Title: Elongation factor 1-alpha (tef-1), Neurospora crassa [Q01372]

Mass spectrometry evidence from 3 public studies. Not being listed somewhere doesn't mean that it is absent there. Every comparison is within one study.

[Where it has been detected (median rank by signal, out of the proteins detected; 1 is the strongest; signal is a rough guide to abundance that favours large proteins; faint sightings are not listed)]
- mycelium [rank 1 of 3600 (1 study)]
- conidia [rank 1 of 3600 (1 study)]
- cultured cells [rank 2 of 3200 (2 studies, 1 to 3)]